# Peptidyl-prolyl cis-trans isomerase A (Ppia), Mus musculus [P17742] (entries 1 to 222 of 667)

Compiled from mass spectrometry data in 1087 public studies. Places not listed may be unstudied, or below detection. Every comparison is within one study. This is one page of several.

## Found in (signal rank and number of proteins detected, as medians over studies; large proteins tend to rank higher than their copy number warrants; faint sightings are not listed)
granulosa cells; no. 2 of 3200 (1 study)
small cell lung cancer cells; no. 4 of 5700 (1 study)
preMegE bone marrow progenitors; no. 4 of 4200 (1 study)
CGR8 cells; no. 5 of 6000 (1 study)
pluripotent stem cells; no. 6 of 7000 (1 study)
olfactory bulb; no. 5 of 3600 (3 studies, 1 to 120)
spleen T cells; no. 5 of 3300 (1 study)
renal proximal tubule cells; no. 4 of 2000 (1 study)
preCFU-E bone marrow progenitors; no. 6 of 4400 (1 study)
Renca cells; no. 3 of 920 (1 study)
C2C12 cells; no. 7 of 4900 (3 studies, 5 to 11)
thymus; no. 9 of 7800 (3 studies, 8 to 10)
paw skin; no. 10 of 6900 (2 studies, 7 to 12)
embryonic cerebral cortex; no. 9 of 6200 (2 studies)
GT1-7 cells; no. 7 of 3700 (1 study)
pancreatic epithelial cells; no. 9 of 5400 (1 study)
Pfa1 cells; no. 8 of 4100 (1 study)
activated T cells; no. 6 of 2300 (1 study)
LSK hematopoietic stem and progenitor cells; no. 5 of 1500 (1 study)
neuroblastoma tumor; no. 12 of 8200 (2 studies, 6 to 18)
NCU10K cells; no. 8 of 3600 (1 study)
BMA3.1A7 cells; no. 10 of 5500 (1 study)
C2C12 myotubes; no. 8 of 3700 (4 studies, 1 to 60)
glomeruli; no. 14 of 9700 (1 study)
calvarial osteoblasts; no. 10 of 4800 (1 study)
pre-B cells; no. 8 of 3000 (2 studies, 2 to 14)
gonadal adipose tissue; no. 12 of 6400 (1 study)
cortical GFP-negative cells; no. 10 of 3900 (2 studies, 6 to 13)
bone marrow pro/pre-B cells; no. 10 of 4200 (1 study)
macrophages; no. 12 of 5500 (2 studies, 9 to 14)
IMG microglial cells; no. 14 of 7700 (2 studies, 4 to 25)
immortalized bone marrow-derived macrophages; no. 11 of 4400 (5 studies, 9 to 63)
lung adenocarcinoma cells; no. 13 of 5500 (1 study)
forearm bone; no. 14 of 6400 (1 study)
T cells; no. 12 of 5100 (4 studies, 8 to 70)
activated B cells; no. 16 of 7800 (2 studies, 13 to 18)
pancreatic cancer cells; no. 15 of 7100 (1 study)
cultured microglia; no. 15 of 7000 (1 study)
Hepa 1-6 cells; no. 14 of 6100 (2 studies, 13 to 15)
fetal liver HSPCs; no. 11 of 3800 (1 study)
peritoneal macrophages; no. 15 of 6800 (1 study)
head; no. 14 of 5800 (1 study)
CD8+ T cells; no. 15 of 6500 (15 studies, middle half 10 to 34)
cortical neurons; no. 13 of 4900 (9 studies, middle half 12 to 23)
Neuro-2a cells; no. 14 of 5200 (4 studies, 7 to 16)
Hoxb8 progenitor cells; no. 13 of 4800 (1 study)
round spermatids; no. 15 of 6100 (2 studies, 10 to 20)
γδT17 cells; no. 15 of 6100 (1 study)
cultured hippocampal neurons; no. 13 of 4400 (1 study)
NIH-3T3 cells; no. 12 of 4100 (10 studies, middle half 10 to 17)
somites; no. 17 of 7500 (1 study)
gastruloids; no. 14 of 5000 (1 study)
3T3-L1 adipocytes; no. 11 of 3000 (1 study)
Hoxb8-derived macrophages; no. 14 of 5100 (2 studies, 9 to 20)
retinal progenitor cells; no. 14 of 4700 (1 study)
pelvis; no. 16 of 6100 (1 study)
lineage-negative bone marrow cells; no. 13 of 4000 (1 study)
spleen; no. 16 of 6100 (13 studies, middle half 14 to 29)
BV-2 cells; no. 16 of 6000 (5 studies, 13 to 75)
anterior presomitic mesoderm; no. 18 of 7500 (1 study)
iKras PDAC cells; no. 15 of 5100 (1 study)
activated splenocytes; no. 15 of 5000 (1 study)
embryonic fibroblasts; no. 15 of 4800 (26 studies, middle half 11 to 44)
ovary; no. 18 of 6900 (2 studies, 11 to 25)
mammary tumor cells; no. 12 of 2800 (2 studies, 4 to 19)
midbrain; no. 16 of 5100 (1 study)
embryonic stem cells; no. 16 of 4900 (26 studies, middle half 13 to 21)
posterior presomitic mesoderm; no. 20 of 7400 (1 study)
large intestine; no. 20 of 7300 (1 study)
cytotoxic T cells; no. 19 of 6600 (5 studies, 13 to 24)
AML12 cells; no. 15 of 4100 (3 studies, 14 to 25)
NSC-34 cells; no. 19 of 6300 (1 study)
RAW264.7 cells; no. 17 of 4900 (5 studies, 9 to 230)
kidney glomerulus; no. 23 of 8800 (1 study)
hematopoietic progenitor cells; no. 20 of 6600 (1 study)
neocortex; no. 18 of 5100 (1 study)
muscle stem cells; no. 20 of 5900 (2 studies, 12 to 27)
cancer-associated fibroblasts; no. 19 of 5500 (1 study)
cardiac outflow tract; no. 21 of 6200 (1 study)
astrocytes; no. 22 of 6800 (2 studies, 18 to 26)
calvaria; no. 18 of 4600 (1 study)
bone marrow neutrophils; no. 16 of 3700 (4 studies, 12 to 130)
microglia; no. 20 of 5600 (10 studies, middle half 16 to 54)
stomach; no. 24 of 7700 (3 studies, 12 to 25)
blood progenitor cells; no. 25 of 8300 (1 study)
lymph node T cells; no. 24 of 7000 (1 study)
testis; no. 21 of 5200 (9 studies, middle half 20 to 25)
peripheral nerve; no. 16 of 2900 (1 study)
MPC3 cells; no. 15 of 2500 (1 study)
MutuDC cells; no. 24 of 6400 (1 study)
ML-1 cells; no. 25 of 7000 (1 study)
splenic red pulp macrophages; no. 24 of 6400 (1 study)
brain endothelial cells; no. 17 of 3100 (7 studies, 5 to 300)
cochlea; no. 11 of 1300 (1 study)
CD4+ T cells; no. 24 of 6100 (9 studies, middle half 8 to 46)
spleen B cells; no. 24 of 5900 (2 studies, 18 to 30)
Ba/F3 cells; no. 22 of 4900 (3 studies, 20 to 30)
spinal cord stem cell cultures; no. 22 of 4900 (1 study)
immortalized macrophages; no. 18 of 3400 (2 studies, 4 to 33)
RAW264.7 cells (Mus musculus with Streptococcus suis); no. 17 of 2800 (1 study)
small intestine; no. 23 of 5200 (3 studies, 19 to 46)
induced regulatory T cells; no. 20 of 3800 (1 study)
T-cell blasts; no. 21 of 4100 (1 study)
cortical cultures (Mus musculus with Human alphaherpesvirus 1); no. 21 of 4100 (1 study)
spermatocytes; no. 28 of 7000 (1 study)
bone marrow-derived macrophages; no. 20 of 3600 (13 studies, middle half 16 to 46)
corpus callosum; no. 24 of 5100 (2 studies, 22 to 26)
bone marrow-derived macrophages (Mus musculus with Mycobacterium avium); no. 16 of 2100 (1 study)
CT26 cells; no. 16 of 2100 (1 study)
cortical cultures; no. 18 of 2700 (2 studies, 11 to 25)
colon crypt stem cells; no. 14 of 1600 (1 study)
intestinal organoids; no. 24 of 4600 (3 studies, 2 to 46)
visceral adipose tissue; no. 28 of 6300 (2 studies, 18 to 39)
osteoclasts; no. 21 of 3400 (1 study)
dentate gyrus granule cell layer; no. 22 of 3700 (1 study)
epididymal white adipose tissue; no. 25 of 4800 (5 studies, 14 to 150)
blood myeloid cells; no. 28 of 6000 (1 study)
brainstem; no. 26 of 5000 (2 studies, 25 to 26)
bone marrow-derived dendritic cells; no. 20 of 2900 (2 studies, 10 to 30)
spermatogonia; no. 29 of 5900 (2 studies, 25 to 33)
N9 microglia; no. 30 of 6300 (1 study)
LM3 cells; no. 29 of 5800 (1 study)
bone marrow stromal cells; no. 11 of 800 (1 study)
dentate gyrus; no. 24 of 3800 (2 studies, 23 to 25)
Purkinje cells; no. 20 of 2600 (1 study)
tail tendon; no. 19 of 2300 (1 study)
leukemia stem cells; no. 31 of 6100 (2 studies, 17 to 45)
J774A.1 cells; no. 22 of 3200 (2 studies, 13 to 32)
sciatic nerve; no. 30 of 5500 (6 studies, 23 to 260)
reprogrammed hepatocytes; no. 25 of 3800 (1 study)
dorsal root ganglion; no. 36 of 7900 (3 studies, 23 to 39)
lung; no. 29 of 5000 (22 studies, middle half 20 to 79)
pericytes; no. 29 of 5000 (1 study)
alveolar macrophages; no. 26 of 4000 (1 study)
splenic CD4+ T cells; no. 17 of 1700 (1 study)
intestine; no. 32 of 6000 (4 studies, 8 to 220)
mast cells; no. 34 of 6600 (1 study)
EpH4 cells; no. 18 of 1800 (1 study)
lens; no. 24 of 3100 (2 studies, 16 to 31)
AML cells; no. 32 of 5600 (1 study)
Y1 cells; no. 25 of 3400 (1 study)
Paneth cells; no. 29 of 4600 (1 study)
Paneth cells (Mus musculus with Salmonella enterica); no. 29 of 4600 (1 study)
colon; no. 25 of 3300 (12 studies, middle half 20 to 32)
bone marrow-derived dendritic cells (Mus musculus with Murine coronavirus); no. 22 of 2600 (1 study)
bone marrow monocytes; no. 28 of 4100 (1 study)
monocytic MDSCs; no. 19 of 1900 (1 study)
B16 cells; no. 33 of 5600 (1 study)
splenic marginal zone B cells; no. 31 of 4900 (1 study)
marginal zone B cells; no. 31 of 4900 (1 study)
natural killer cells; no. 30 of 4600 (2 studies, 5 to 55)
liver sinusoidal endothelial cells; no. 36 of 6500 (1 study)
subcutaneous white adipose tissue; no. 35 of 6100 (3 studies, 21 to 68)
peritoneal exudate cells; no. 31 of 4700 (1 study)
E0771 cells; no. 35 of 6000 (1 study)
peritoneal mast cells; no. 31 of 4700 (1 study)
gonadal white adipocytes; no. 40 of 7600 (1 study)
frontal cortex; no. 30 of 4200 (3 studies, 4 to 140)
pancreatic cancer organoids; no. 33 of 5100 (1 study)
pancreatic islets; no. 35 of 5500 (7 studies, 17 to 140)
primary neurons; no. 34 of 5000 (2 studies, 24 to 43)
hepatoma cells; no. 44 of 8600 (1 study)
colon secretory progenitor cells; no. 16 of 1100 (1 study)
femur; no. 29 of 3700 (2 studies, 18 to 40)
hypothalamus; no. 30 of 3900 (9 studies, middle half 18 to 53)
bone marrow; no. 25 of 2600 (5 studies, 14 to 37)
MIN6 cells; no. 36 of 5600 (2 studies, 34 to 39)
Hoxb8-FL cells; no. 25 of 2600 (1 study)
neural progenitor cells; no. 24 of 2400 (3 studies, 13 to 100)
hippocampal neurons; no. 42 of 7300 (2 studies, 17 to 68)
cortical astrocytes; no. 41 of 6500 (1 study)
C2C12 myoblasts; no. 21 of 1700 (1 study)
pancreatic beta cells; no. 26 of 2700 (2 studies, 25 to 28)
colonic mucus; no. 20 of 1500 (1 study)
primary myoblasts; no. 36 of 5000 (2 studies, 2 to 71)
spinal cord neural stem cells; no. 38 of 5400 (1 study)
neural retina; no. 41 of 6200 (2 studies, 15 to 67)
spinal cord; no. 30 of 3300 (6 studies, 24 to 110)
forepaw; no. 31 of 3500 (1 study)
jejunum; no. 36 of 4500 (4 studies, 11 to 160)
subcutaneous adipose tissue; no. 42 of 6200 (2 studies, 38 to 46)
aorta; no. 28 of 2800 (6 studies, 8 to 42)
cortex; no. 27 of 2500 (5 studies, 20 to 220)
brain; no. 36 of 4400 (48 studies, middle half 22 to 91)
glomerulus; no. 35 of 4200 (5 studies, 2 to 90)
colon absorptive progenitor cells; no. 22 of 1600 (1 study)
sublingual gland; no. 34 of 3900 (1 study)
superior mesenteric artery; no. 27 of 2400 (1 study)
medial prefrontal cortex; no. 27 of 2400 (1 study)
colon (Mus musculus with Citrobacter rodentium); no. 39 of 4700 (1 study)
hippocampal CA pyramidal cell layer; no. 35 of 3800 (1 study)
prostate; no. 32 of 3100 (2 studies, 30 to 34)
cortical neurons (Mus musculus with West Nile virus); no. 41 of 4800 (1 study)
colon tuft cells; no. 17 of 830 (1 study)
LLC cells; no. 44 of 5500 (1 study)
cerebellum; no. 36 of 3500 (12 studies, middle half 22 to 68)
B cells; no. 48 of 6000 (3 studies, 22 to 110)
colon enterocytes; no. 24 of 1500 (1 study)
cortical thymic epithelial cells; no. 34 of 2900 (1 study)
Th17 cells; no. 42 of 4600 (2 studies, 8 to 77)
lung fibroblasts; no. 53 of 7100 (1 study)
muscle satellite cells; no. 33 of 2700 (1 study)
hematopoietic stem cells; no. 25 of 1500 (3 studies, 15 to 40)
RIL-175 cells; no. 28 of 1900 (1 study)
bEnd.3 cells; no. 47 of 5300 (2 studies, 9 to 85)
lung neutrophils; no. 42 of 4000 (2 studies, 18 to 65)
B16-F10 cells; no. 57 of 7400 (1 study)
striatum; no. 46 of 4700 (11 studies, middle half 26 to 63)
hippocampus; no. 43 of 4100 (47 studies, middle half 28 to 80)
back skin; no. 41 of 3600 (1 study)
Hoxb8-derived neutrophils; no. 43 of 3900 (1 study)
fibroblasts; no. 56 of 6400 (2 studies, 35 to 78)
blastocyst; no. 46 of 4200 (5 studies, 3 to 91)
circle of Willis; no. 46 of 4000 (1 study)
cerebral cortex; no. 49 of 4400 (16 studies, middle half 25 to 190)
oocytes and preimplantation embryos; no. 38 of 2600 (1 study)
suprachiasmatic nucleus; no. 29 of 1500 (1 study)
lung tumor; no. 54 of 5000 (2 studies, 50 to 57)
motor cortex; no. 35 of 2100 (1 study)
skin fibroblasts; no. 57 of 5400 (1 study)
adipose tissue; no. 64 of 6500 (1 study)
cortico-hippocampal neurons; no. 49 of 3800 (1 study)